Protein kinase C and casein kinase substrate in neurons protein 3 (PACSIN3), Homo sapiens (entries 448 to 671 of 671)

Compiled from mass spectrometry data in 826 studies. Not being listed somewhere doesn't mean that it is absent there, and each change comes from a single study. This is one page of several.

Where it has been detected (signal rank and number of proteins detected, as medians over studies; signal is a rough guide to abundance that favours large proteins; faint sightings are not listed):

  RC-K8 cells  rank 5400 of 7800 (1 study)
  cardiac endothelial cells  rank 5900 of 8400 (1 study)

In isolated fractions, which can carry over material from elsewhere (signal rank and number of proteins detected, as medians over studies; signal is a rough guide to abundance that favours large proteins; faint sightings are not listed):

  HIPEC cells, extracellular vesicles  rank 110 of 2200 (1 study)
  HIPEC cells, extracellular vesicles (Homo sapiens with Human betaherpesvirus 5)  rank 130 of 2300 (1 study)
  retina, lysis buffer extract  rank 210 of 4400 (1 study)
  LAPC-4 cells, extracellular vesicles  rank 300 of 5600 (1 study)
  SK-MEL-147 cells, extracellular vesicles  rank 96 of 500 (1 study)
  Caco-2 cells, extracellular vesicles  rank 230 of 1700 (1 study)
  amniotic fluid, extracellular vesicles  rank 330 of 3400 (3 studies, 240 to 590)
  MCF10A cells, extracellular vesicles  rank 280 of 2100 (1 study)
  brain white matter, myelin  rank 430 of 4600 (1 study)
  hippocampus, lysis buffer extract  rank 470 of 4300 (1 study)
  SK-OV-3 cells, extracellular vesicles  rank 250 of 1200 (1 study)
  Jurkat cells, SMA-resistant membranes  rank 290 of 1500 (1 study)
  urine, extracellular vesicles  rank 280 of 1300 (2 studies, 260 to 310)
  SW480 cells, extracellular vesicles  rank 340 of 1600 (2 studies, 280 to 390)
  retina, RIPA buffer extract  rank 560 of 4600 (1 study)
  A549 cells, early endosomes (Homo sapiens with Influenza A virus)  rank 750 of 7400 (1 study)
  glioma cells, extracellular vesicles  rank 290 of 980 (1 study)
  iPSC-derived astrocytes, extracellular vesicles  rank 560 of 3600 (1 study)
  HEK293 cells, mitochondria  rank 820 of 6900 (3 studies, 610 to 1100)
  OMM2.5 cells, extracellular vesicles  rank 460 of 1600 (1 study)
  NBL-S cells, plasma membrane  rank 800 of 4800 (1 study)
  iPSC-derived astrocytes, extracellular vesicles (Homo sapiens with JC polyomavirus)  rank 700 of 3600 (1 study)
  A549 cells, late endosomes (Homo sapiens with Influenza A virus)  rank 1000 of 7200 (1 study)
  seminal plasma, extracellular vesicles  rank 570 of 2200 (1 study)
  Kelly cells, plasma membrane  rank 720 of 3400 (1 study)
  HEK293T cells, extracellular vesicles  rank 590 of 2100 (3 studies, 340 to 620)
  HEK293T cells, lysosomes  rank 750 of 2700 (1 study)
  Expi293F cells, extracellular vesicles  rank 780 of 2900 (1 study)
  nasal epithelial cells, mucus  rank 940 of 4000 (1 study)
  bronchial epithelial cells, mucus  rank 1000 of 4000 (1 study)
  HCT116 cells, membranes  rank 1000 of 3800 (1 study)
  NLF cells, plasma membrane  rank 1200 of 4300 (1 study)
  PC-3 cells, membranes  rank 1300 of 4600 (1 study)
  glioblastoma cells, mitochondria-associated membranes  rank 1700 of 7500 (1 study)
  IMR-90 cells, insoluble fraction  rank 1800 of 7300 (1 study)

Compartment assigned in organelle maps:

  plasma membrane  HFFF2 cells, U2OS cells, SGBS preadipocytes
  endoplasmic reticulum (UniProt gives cytoplasm and cell membrane)  MRC-5 cells

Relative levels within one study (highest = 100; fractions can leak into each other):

  esophagus cancer cell lines 100, upper aerodigestive tract cancer cell lines 84, pleura cancer cell lines 77, autonomic ganglia cancer cell lines 74, down to haematopoietic and lymphoid cancer cell lines 22
  HCC1569 cells 100, HCC1954 cells 78, LCC2 cells 75, HCC70 cells 74, down to SK-BR-3 cells 38
  HCC1419 cells 100, T47D cells 80, SUM149PT cells 66, MCF7 cells 59, down to HCC1143 cells 50
  HCC1599 cells 100, MDA-MB-468 cells 79, HCC1937 cells 78, HCC2157 cells 57, down to MDA-MB-231 cells 48
  hepatocytes 100, Kupffer cells 5, hepatic stellate cells 5, liver sinusoidal endothelial cells 1
  induced pluripotent stem cells 100, RKO cells 71, HT-29 cells 25
  embryoid bodies 100, embryonic stem cells 63, foreskin fibroblasts 56
  U-937 cells 100, Kasumi-1 cells 51, SKM-1 cells 48, OCI-AML5 cells 42, down to ML-2 cells 7
  A375 cells 100, SK-MEL-1 cells 88, G-361 cells 54, SK-MEL-3 cells 44, down to RPMI-7951 cells 30
  NALL-1 cells 100, 697 cells 83, NALM-6 cells 82, Kasumi-2 cells 76, down to ALL-SIL cells 17
  KYSE-270 cells 100, SU.86.86 cells 61, COR-L24 cells 34
  Caco-2 cells membranes 100, PNT2 cells membranes 28
  CAL-33 cells 100, SK-N-AS cells 30, HEK293T cells 23, Jurkat cells 10
  U2OS cells 100, RPE1 cells 66, HCT116 cells 63, HEK293T cells 33
  HepG2 cells 100, Hep3B cells 87, PH5CH hepatocytes 60, Huh7 cells 53, down to SNU-387 cells 11
  A431 cells 100, MCF7 cells 79, SK-MEL-147 cells 58, SK-MEL-2 cells 48, down to K562 cells 14
  SW1990 cells 100, Panc 10.05 cells 53, HPAC cells 28, MIA PaCa-2 cells 27, down to PANC-1 cells 16
  HepG2 cells 100, Hep3B cells 86, PH5CM-LTb1 cells 82, PH5CH-LTm cells 81, down to SNU-387 cells 11
  NCI-H1437 cells culture medium 100, NCI-H1975 cells culture medium 36, NCI-H23 cells culture medium 29
  GIN8 cells membranes 100, astrocytes membranes 98, GIN28 cells membranes 53
  CaOV3 cells 100, OVSAHO cells 60, SK-OV-3 cells 46, KURAMOCHI cells 39, down to JHOC-5 cells 18
  fractions of MDA-MB-231 cells: small extracellular vesicles 100, motile vesicles 49, blebbisomes 48, large extracellular vesicles 37

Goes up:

  SARS-CoV-2 infection vs mock, in primary human brain astrocytes cultured from healthy cortical tissue: 1.4× (n=3)
  HIV-1 and SARS-CoV-2 co-infection vs mock, in primary human brain astrocytes cultured from healthy cortical tissue: 1.4× (n=3)
  RS-35d (20 µM, 24 h) vs DMSO vehicle, in human BxPC-3 pancreatic ductal adenocarcinoma cells: 2.2× (n=3)
  embryoid body differentiation vs undifferentiated stem cells, in embryoid bodies differentiated from human HS980 embryonic stem cells vs human HS980 embryonic stem cells: 1.6× (n=3)
  invasive carcinoma vs FOXJ1-negative epithelium, in laser-microdissected epithelial cells from human fallopian tube lesions and high-grade serous carcinoma: 2.3× (n=6)
  DMAC1 knockout vs wild type, in human HEK293T cells: 1.6× (n=3)
  serum-free substitute vs fetal bovine serum at seeding, 2 weeks culture, in 3D spheroids of primary human hepatocytes: 1.8× (n=4)
  serum-free substitute vs fetal bovine serum at seeding, 3 weeks culture, in 3D spheroids of primary human hepatocytes: 1.6× (n=4)
  day 17 of differentiation vs day 0, in human induced pluripotent stem cells differentiated into keratinocytes in culture: 1.9× (n=5)
  day 13 of differentiation vs day 0 iPSCs, in human Ff-I01 iPSCs differentiated into hepatocyte-like cells in 2D culture: 2.3× (n=3)
  day 17 of differentiation vs day 0 iPSCs, in human Ff-I01 iPSCs differentiated into hepatocyte-like cells in 2D culture: 5.1× (n=2)
  day 21 of differentiation vs day 0 iPSCs, in human Ff-I01 iPSCs differentiated into hepatocyte-like cells in 2D culture: 3.4× (n=3)
  chronic BRAF-inhibitor resistant vs parental, both DMSO-treated, in human K029A melanoma cells: 1.3× (n=3)
  long-term estrogen-deprived (LTED) cells in their own estrogen-free medium vs parental cells in normal medium, in human MCF7 breast cancer cells: 1.5× (n=3)
  tamoxifen-resistant (TAMR) cells with 4-hydroxytamoxifen vs parental cells in normal medium, in human MCF7 breast cancer cells: 1.8× (n=3)
  EZH2 inhibitor vs DMSO, in human OCI-Ly18 diffuse large B cell lymphoma cells: 1.9× (n=4)
  EZH2 inhibitor vs DMSO, in human OCI-Ly8 diffuse large B cell lymphoma cells: 4.2× (n=4)
  DOT1L inhibitor plus EZH2 inhibitor vs DMSO, in human OCI-Ly8 diffuse large B cell lymphoma cells: 11× (n=4)
  5 uM brequinar (24 h) vs DMSO, in human PaTu-8902 pancreatic cancer cells: 1.4× (n=3)
  FT671 vs DMSO, undifferentiated, in human SH-SY5Y neuroblastoma cells: 2.5× (n=3)
  semantic dementia vs non-demented controls, in laser-microdissected grey matter of temporal cortex from human post-mortem brain: 1.5× (n=22)
  CKD stage 3 vs healthy controls, in urine of adult people: 4.1× (n=6)
  CKD stage 5 vs healthy controls, in urine of adult people: 3.9× (n=6)
  etoposide-resistant WERI-ETOR vs parental WERI-RB1, in human WERI-RB1 retinoblastoma cells: 1.9× (n=5)

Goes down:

  22Rv1 prostate cancer cells vs benign RWPE-1 cells, both in MEM, in human 22Rv1 prostate cancer cells vs human RWPE-1 benign prostate epithelial cells: 2.2× (n=3)
  CR-1-31-B (10 nM, 36 h) vs DMSO, in human A375 melanoma cells: 2.1× (n=4)
  CR-1-31-B (10 nM, 36 h) vs DMSO, in BRAF-inhibitor-resistant human A375R melanoma cells selected with PLX4032: 1.8× (n=4)
  dexamethasone (1 µM, 48 h) vs untreated, in human A549 lung adenocarcinoma cells: 1.7× (n=4)
  adrenocortical tumour vs normal adrenal tissue, in adrenal gland tissue from children: 1.8× (n=32)
  BT-549 triple-negative breast cancer cells vs non-tumorigenic MCF-10A cells, in human BT-549 breast cancer cells vs human MCF-10A breast epithelial cells: 1.5× (n=9)
  development group (neonates and infants) vs children and adults, in brain microvessels isolated from post-mortem human cortex: 2.9× (n=10)
  differentiated cells vs stem cells, in differentiated epithelial cells of human colon organoids grown in vitro vs stem cells of human colon organoids grown in vitro: 2.4× (n=3)
  cortical organoids (IDMA medium) vs undifferentiated iPSCs, in 10-week cortical organoids differentiated from human induced pluripotent stem cells vs human induced pluripotent stem cells (UCLiOO017-A-1 line): 14× (n=3)
  cortical organoids (BrainPhys medium) vs undifferentiated iPSCs, in 10-week cortical organoids differentiated from human induced pluripotent stem cells vs human induced pluripotent stem cells (UCLiOO017-A-1 line): 4.7× (n=3)
  FBL knockdown vs scrambled control, 48 h, in cultured human cells: 1.4× (n=3)
  FBL knockdown vs scrambled control, 96 h, in cultured human cells: 1.7× (n=3)
  embryoid bodies vs iPSCs, in embryoid bodies differentiated from human hi12 iPSCs vs human hi12 induced pluripotent stem cells: 1.6× (n=3)
  embryoid body differentiation vs undifferentiated stem cells, in embryoid bodies differentiated from human H9 embryonic stem cells vs human H9 embryonic stem cells: 1.3× (n=3)
  Barrett's esophagus vs normal esophagus, in esophageal biopsies from humans: 2.2× (n=5)
  gefitinib-resistant HCC827/GR vs parental HCC827, in human HCC827 lung adenocarcinoma cells: 1.5× (n=3)
  CSC-enriched spheroids in serum-free 3D culture vs adherent parental cells in serum-containing medium, in human HCT116 colorectal cancer cells: 2.2× (n=3)
  chronic heat stress 39 °C for 1 day vs 37 °C, wild type, in human HEK293T cells: 1.8× (n=3)
  cysteine-free medium vs complete medium (24 h), in human HEK293T cells: 1.6× (n=4)
  MARCHF6 knockout vs non-targeting control, in human HEK293T cells: 1.5× (n=3)
  dengue virus 2 infection vs mock, in empty-vector control cells, in human Huh7.5 hepatoma cells transduced with lentivirus: 1.8× (n=5)
  Ngn2-induced neurons (18 days) vs hiPSCs, in human hiPSC-derived Ngn2-induced neurons vs human hiPSCs: 4.4× (n=2)
  day 1 vs day 0 of neuronal differentiation, in H9 human embryonic stem cells differentiating into induced neurons by NGN2 induction: 1.6× (n=2)
  day 2 vs day 0 of neuronal differentiation, in H9 human embryonic stem cells differentiating into induced neurons by NGN2 induction: 1.5× (n=2)
  day 4 vs day 0 of neuronal differentiation, in H9 human embryonic stem cells differentiating into induced neurons by NGN2 induction: 2.4× (n=2)
  day 6 vs day 0 of neuronal differentiation, in H9 human embryonic stem cells differentiating into induced neurons by NGN2 induction: 5.2× (n=2); this study has 3 more such comparisons
  day 7 of neuronal induction vs undifferentiated iPSCs, in human iPSC-derived cells carrying doxycycline-inducible NGN2, cultured feeder-free: 27× (n=3)
  day 14 of neuronal induction vs undifferentiated iPSCs, in human iPSC-derived cells carrying doxycycline-inducible NGN2, cultured feeder-free: 26× (n=3)
  iPSC 201B7 vs parental dermal fibroblasts, in human induced pluripotent stem cells 201B7 vs human dermal fibroblasts HDF1388 in culture: 1.9× (n=3)
  TNFα and IL-1β stimulation (14 days) vs unstimulated, in small extracellular vesicles from the supernatant of human iPSC-derived astrocytes: 1.7× (n=5)
  iPSC-derived endothelial cells (day 21) vs undifferentiated iPSCs, in human iPSC-derived endothelial cells vs human induced pluripotent stem cells: 3.7× (n=3)
  day 3 of neuronal differentiation vs undifferentiated iPSCs, in human KOLF2.1J iPSCs differentiated into neurons in culture: 2.7× (n=5)
  day 7 of neuronal differentiation vs undifferentiated iPSCs, in human KOLF2.1J iPSCs differentiated into neurons in culture: 14× (n=5)
  day 10 of neuronal differentiation vs undifferentiated iPSCs, in human KOLF2.1J iPSCs differentiated into neurons in culture: quantified only in day 0 (n=5)
  day 14 of neuronal differentiation vs undifferentiated iPSCs, in human KOLF2.1J iPSCs differentiated into neurons in culture: quantified only in day 0 (n=5); this study has 2 more such comparisons
  day 5 vs day 3 of doxycycline-induced NGN3 differentiation, in human NGN3-inducible iPSC-derived neurons (NGN3m line) differentiated in culture: quantified only in Day 3 (n=3)
  activation for 18 h vs unstimulated, in human Jurkat T cells: 1.6× (n=3)
  ATP6V1E1 knockdown vs non-targeting control, in lysosomes isolated by Lyso-IP from human K562 CRISPRi cells (total lysosomal extract): 1.5× (n=3)
  hepatocellular carcinoma tumor vs adjacent non-tumor tissue, in liver tissue from patients with hepatocellular carcinoma: 4.4× (n=124)
  hepatocellular carcinoma tumor vs matched adjacent non-tumor tissue, in liver tissue of hepatocellular carcinoma patients: 8.4× (n=8)
  hepatocellular carcinoma tumor vs adjacent non-tumorous liver, in immune cell-depleted cell pellets (tumor, hepatocyte and stromal cells) from liver tissue of patients with hepatocellular carcinoma: 2.9× (n=29)
  severe alcohol-related hepatitis vs healthy liver, in RIPA-soluble protein fraction of human liver tissue: 6.4× (n=11)
  alcohol-related cirrhosis vs healthy liver, in RIPA-soluble protein fraction of human liver tissue: 4.6× (n=11)
  LNCaP prostate cancer cells vs benign RWPE-1 cells, both in MEM, in human LNCaP prostate cancer cells vs human RWPE-1 benign prostate epithelial cells: 2.3× (n=3)
  day 15 of differentiation vs day 0, wild type, in human LUHMES cells differentiated towards neurons in culture: quantified only in WT day 0 (n=3)
  lung tumor vs normal tumor-adjacent tissue, in lung tissue of non-small cell lung cancer patients: 1.6× (n=25)
  large cell neuroendocrine carcinoma vs adenocarcinoma, in early-stage non-small cell lung cancer tumours: 1.3× (n=10)
  TGF-β1 (10 days) vs untreated, in human MCF10A cells: 1.3× (n=2)
  FGF4 (24 h) vs control, in human MCF-7 breast cancer cells: 1.6× (n=3)
  palbociclib (7 days) vs DMSO, in serum-containing medium, in human MDA-MB-231 breast cancer cells: 1.4× (n=2)
  Melbourne Medium vs conventional DMEM, both in 2D culture, in human MDA-MB-231 breast cancer cells: 1.5× (n=4)
  MDA-MB-231 triple-negative breast cancer cells vs non-tumorigenic MCF-10A cells, in human MDA-MB-231 breast cancer cells vs human MCF-10A breast epithelial cells: 3.4× (n=9)
  ALKAL2 with lorlatinib vs ALKAL2 alone, 24 h, in human NB1 neuroblastoma cells: 1.3× (n=2)
  PC3 prostate cancer cells vs benign RWPE-1 cells, both in MEM, in human PC3 prostate cancer cells vs human RWPE-1 benign prostate epithelial cells: 1.6× (n=3)
  signet ring carcinoma cells vs non-cancerous epithelial cells, in laser-microdissected cells from formalin-fixed prostate tissue of a patient with signet ring cell carcinoma: 2.1× (n=3)
  day 3 vs day 0 of neuronal induction, 2D culture, in human ReNcell neural stem cells differentiated into neurons: 1.7× (n=2)
  day 8 vs day 0 of neuronal induction, 2D culture, in human ReNcell neural stem cells differentiated into neurons: 1.6× (n=2)
  day 18 vs day 0 of neuronal induction, 2D culture, in human ReNcell neural stem cells differentiated into neurons: 2× (n=2)
  day 18 vs day 0 of neuronal induction, 3D culture, in human ReNcell neural stem cells differentiated into neurons: 1.6× (n=2)
  10 µM TCBPS vs DMSO (8 days), in in vitro differentiated human SGBS adipocytes: 1.6× (n=4)
  10-fold excess cysteine vs complete medium (24 h), in human SKBR3 cells: 1.7× (n=3)
  2 days after wounding vs 1 day after wounding, in full-thickness skin biopsies from leg wounds of healthy older adults: 1.5× (n=14)
  7 days after wounding vs 1 day after wounding, in full-thickness skin biopsies from leg wounds of healthy older adults: 2.1× (n=14)
  1 day vs 0 min of differentiation, in human pluripotent stem cells differentiating into cerebral organoids: 1.4× (n=4)
  4 days vs 0 min of differentiation, in human pluripotent stem cells differentiating into cerebral organoids: 1.8× (n=4)
  8 days vs 0 min of differentiation, in human pluripotent stem cells differentiating into cerebral organoids: 1.8× (n=4)
  prostratin vs untreated, in human U1 promonocytic cells latently infected with HIV-1: 1.8× (n=3)
  DON plus prostratin vs untreated, in human U1 promonocytic cells latently infected with HIV-1: 1.5× (n=3)
  prostratin vs untreated, in human U937 promonocytic cells: 1.4× (n=3)

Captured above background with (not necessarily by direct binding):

  PHB2-BirA*-Flag pull-down vs BirA*-Flag alone, in streptavidin pull-downs from human cultured cells expressing BirA*-Flag fusions: 5.7× (n=3)
  EPHB6-BirA*-FLAG pull-down vs YFP-BirA*-FLAG control, in streptavidin pull-downs from human Flp-In T-REx HEK293 cells expressing BirA* fusion proteins, treated with tetracycline and biotin: 17× (n=3)
  APEX2-CFTR WT pull-down vs non-transfected cells, in streptavidin pull-downs of biotinylated proteins from human HEK293 cells: quantified only in APEX2-CFTR WT (n=3)
  with hydroxylamine vs without hydroxylamine, in acyl-biotin exchange pull-downs from human HEK293T cells: 13× (n=2)
  alk-16 labelling vs DMSO, both hydroxylamine eluted, in click chemistry streptavidin pull-downs (hydroxylamine eluted) from human HEK293T cells: quantified only in alk-16 (n=3)
  EPHA2-BirA*-FLAG BioID vs YFP-BirA*-FLAG control, in streptavidin pull-downs from human HEK293 T-REx cells expressing BirA*-FLAG fusions, induced with tetracycline and treated with biotin: 14× (n=3)
  MFN2 pull-down vs IgG control pull-down, in wild-type cells, in anti-MFN2 immunoprecipitations from human MShef11 embryonic stem cells vs anti-IgG control immunoprecipitations from human MShef11 embryonic stem cells: 2.2× (n=3)
  TMEM9B-AS1 RNA pull-down vs negative control RNA pull-down, in RNA pull-downs from differentiated primary human skeletal muscle myotubes: quantified only in TMEM9B-AS1 RNA (n=3)
  HA-tagged wild-type ClC-5 pull-down vs control pull-down, in anti-HA pull-downs from human renal proximal tubule epithelial cells with CLCN5 deleted: 2.5× (n=3)

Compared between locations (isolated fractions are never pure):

  primary adipocytes vs stromal vascular fraction, in Homo sapiens: 1.9× lower (n=7)
  P1 subpopulation vs unfractionated bulk sEVs, in Homo sapiens cardiac progenitor cells extracellular vesicles: 2.6× higher (n=4)
  P1 vs P2 subpopulation, in small extracellular vesicles from human cardiac progenitor cell cultures, SEC-separated: 1.9× higher (n=4)
  nucleus vs cytoplasm in mock-infected cells, in Homo sapiens cultured cells: 8.8× higher (n=4)
  cultured fibroblasts vs cultured keratinocytes, in Homo sapiens: 3.6× lower (n=5)
  nuclear vs cytoplasmic fraction, mock-infected, in Homo sapiens foreskin fibroblasts: 3.1× higher (n=3)
  immortalized HCMEC/D3 cells vs primary HBMVEC, in Homo sapiens: 1.7× higher (n=3)
  HCT116 vs HCT15 cells, both with BSA vehicle, in Homo sapiens: 1.9× higher (n=6)
  nuclear fraction vs cytoplasmic fraction, in Homo sapiens HEK293F cells: 2.1× higher (n=4)
  hepatic stellate cells vs hepatocytes, in Homo sapiens: 16× lower (n=3)
  HepG2 cells vs PH5CH hepatocytes, in Homo sapiens: 1.6× higher (n=3)
  HLE cells vs PH5CH hepatocytes, in Homo sapiens: 2.6× lower (n=3)
  HT-29 cells vs iPSCs, in Homo sapiens: 3.9× lower (n=3)
  HUVECs vs iPSCs, in Homo sapiens: 4× lower (n=3)
  30,000 g pellet vs 10,000 g pellet, in extracellular vesicles from conditioned medium of human Jurkat cells: 1.6× higher (n=3)
  100,000 g pellet vs 10,000 g pellet, in extracellular vesicles from conditioned medium of human Jurkat cells: 2.6× higher (n=3)
  KURAMOCHI vs OVSAHO cells, in Homo sapiens: 1.5× lower (n=6)
  KURAMOCHI vs CAOV3 cells, in Homo sapiens: 2.6× lower (n=6)
  liver sinusoidal endothelial cells vs hepatocytes, in Homo sapiens: 120× lower (n=3)
  MCF-7 vs HEK293 cells, in Homo sapiens: 3.2× higher (n=3)
  MoVes vs small EVs, in extracellular vesicles from human MDA-MB-231 breast cancer cells: 1.9× lower (n=3)
  extracellular vesicle fraction vs soluble factor fraction, in serum-free conditioned medium of human MRC5 lung fibroblasts: 3.7× higher (n=5)
  islets vs exocrine tissue, non-pregnant, in Homo sapiens: 2.1× lower (n=6)
  RKO cells vs iPSCs, in Homo sapiens: 1.4× lower (n=3)
  SCC-25 cells vs HSC-6 cells, in Homo sapiens: 2.2× lower (n=3)
  type II vs type I fibers, before training, in Homo sapiens skeletal muscle: 1.9× higher (n=12)
  type II vs type I fibers, before training, in Homo sapiens skeletal muscle: 1.7× higher (n=12)
  fibroblast-like synoviocytes vs mesenchymal stromal cells, in Homo sapiens: 3× higher (n=5)
  type 2 vs type 1 fibres, before training, in Homo sapiens: 1.6× higher (n=5)

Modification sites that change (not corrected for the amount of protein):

  K70 ubiquitylation (GlyGly on lysine) (Q9UKS6): atrial fibrillation vs sinus rhythm, in left atrial appendage tissue of patients undergoing cardiac valve surgery: 1.6× higher (n=3)
  S276 phosphorylation (Q9UKS6): cisplatin for 24 h vs untreated, V5 control cells, in human OVCAR5 ovarian cancer cells: 1.5× lower (n=4)
  S276 phosphorylation (Q9UKS6): DYRK1A(WT)-SFB overexpression vs parental, in human RPE-1 retinal pigment epithelial cells: 1.8× higher (n=4)
  S276 phosphorylation (Q9UKS6): kinase-dead DYRK1A(K188R)-SFB vs wild-type DYRK1A-SFB overexpression, in human RPE-1 retinal pigment epithelial cells: 2× lower (n=4)
  S319 phosphorylation (Q9UKS6): hypoxia and glucose deprivation vs normoxia and glucose-replete, in human 5637 bladder cancer cells: 1.7× higher (n=3)
  S319 phosphorylation (Q9UKS6): SARS-CoV-2 infection (24 h) vs mock, in human A549-ACE2 cells: 2× higher (n=3)
  S319 phosphorylation (Q9UKS6): Salmonella infection (2 h) vs uninfected, in human HCT116 cells: 2.1× higher (n=3)
  S319 phosphorylation (Q9UKS6): DYRK1A(WT)-SFB overexpression vs parental, in human RPE-1 retinal pigment epithelial cells: 1.7× higher (n=4)
  S319 phosphorylation (Q9UKS6): kinase-dead DYRK1A(K188R)-SFB vs wild-type DYRK1A-SFB overexpression, in human RPE-1 retinal pigment epithelial cells: 1.8× lower (n=4)
  S319 phosphorylation (Q9UKS6): 4 days vs 0 min of differentiation, in human pluripotent stem cells differentiating into cerebral organoids: 1.6× lower (n=4)
  S319 phosphorylation (Q9UKS6): 8 days vs 0 min of differentiation, in human pluripotent stem cells differentiating into cerebral organoids: 1.5× lower (n=4)
  S327 phosphorylation (Q9UKS6): 10% serum (10 min) vs untreated, in human MIA PaCa-2 cells: 12× lower (n=4)
  S327 phosphorylation (Q9UKS6): DYRK1A(WT)-SFB overexpression vs parental, in human RPE-1 retinal pigment epithelial cells: 2.2× higher (n=4)
  S327 phosphorylation (Q9UKS6): kinase-dead DYRK1A(K188R)-SFB vs wild-type DYRK1A-SFB overexpression, in human RPE-1 retinal pigment epithelial cells: 2.5× lower (n=4)
  S341 phosphorylation (Q9UKS6): 14H SGK inhibitor vs DMSO, both with IGF1, in human HEK293 cells: 1.6× lower (n=3)
  S341 phosphorylation (Q9UKS6): vvDD-IL2 vaccinia virus infection vs mock, in human PANC-1 pancreatic carcinoma cells: 1.4× higher (n=4)
  S344 phosphorylation (Q9UKS6): 14H SGK inhibitor vs DMSO, both with IGF1, in human HEK293 cells: 1.9× lower (n=3)
  S354 phosphorylation (Q9UKS6): DYRK1B-SFB overexpression (doxycycline, 36 h) vs DYRK1B control line, in human RPE1 epithelial cells: 1.3× higher (n=2)
  S354 phosphorylation (Q9UKS6): DYRK1A(WT)-SFB overexpression vs parental, in human RPE-1 retinal pigment epithelial cells: 2.1× higher (n=4)
  S354 phosphorylation (Q9UKS6): kinase-dead DYRK1A(K188R)-SFB vs wild-type DYRK1A-SFB overexpression, in human RPE-1 retinal pigment epithelial cells: 2.3× lower (n=4)
  S354 phosphorylation (Q9UKS6): differentiated adipocytes (solvent) vs preadipocytes, in differentiated human SGBS adipocytes at day 12 vs human SGBS preadipocytes: 1.6× higher (n=4)
  S354 phosphorylation (Q9UKS6): 4 days vs 0 min of differentiation, in human pluripotent stem cells differentiating into cerebral organoids: 1.6× lower (n=4)
  S354 phosphorylation (Q9UKS6): 8 days vs 0 min of differentiation, in human pluripotent stem cells differentiating into cerebral organoids: 1.4× lower (n=4)
  S354 phosphorylation (Q9UKS6): LB-100 (4 µM, 12 h) vs untreated, in human SW-480 colorectal adenocarcinoma cells: 2.1× lower (n=4)
  S354 phosphorylation (Q9UKS6): 10 µM ALGERNON (72 h) vs untreated, in human U251 glioblastoma cells: 1.9× lower (n=4)
  S383 phosphorylation (Q9UKS6): brigatinib (2.5 µM, 24 h) vs untreated, in human OVCAR-8 ovarian cancer cells: 1.9× lower (n=3)
  T324 phosphorylation (Q9UKS6): 10% serum (10 min) vs untreated, in human cardiac myocytes (HCM) in culture: 53× lower (n=4)
  T324 phosphorylation (Q9UKS6): Salmonella infection (2 h) vs uninfected, in human HCT116 cells: 2.4× higher (n=3)
  T324 phosphorylation (Q9UKS6): Salmonella infection for 2 h vs 30 min, in human HCT116 cells: 1.7× higher (n=3)
  T347 phosphorylation (Q9UKS6): 10% serum (10 min) vs untreated, in human MIA PaCa-2 cells: 12× higher (n=4)
  T347 phosphorylation (Q9UKS6): DYRK1A(WT)-SFB overexpression vs parental, in human RPE-1 retinal pigment epithelial cells: 1.9× higher (n=4)
  T347 phosphorylation (Q9UKS6): kinase-dead DYRK1A(K188R)-SFB vs wild-type DYRK1A-SFB overexpression, in human RPE-1 retinal pigment epithelial cells: 2.3× lower (n=4)